Title: LOC100817735 UspA domain-containing protein, Glycine max [A0A0R4J3L4]

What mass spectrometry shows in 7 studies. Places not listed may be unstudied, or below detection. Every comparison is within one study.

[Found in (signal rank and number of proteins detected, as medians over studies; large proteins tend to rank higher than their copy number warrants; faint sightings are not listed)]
radicle [rank 370 of 3100 (1 study)]
alternative protein food [rank 630 of 4300 (1 study)]
seed [rank 600 of 3500 (1 study)]
leaf [rank 940 of 4500 (2 studies, 660 to 1200)]
tofu [rank 540 of 1300 (1 study)]
root [rank 1200 of 5500 (1 study)]
tempeh (microbial community with Glycine max) [rank 660 of 1100 (1 study)]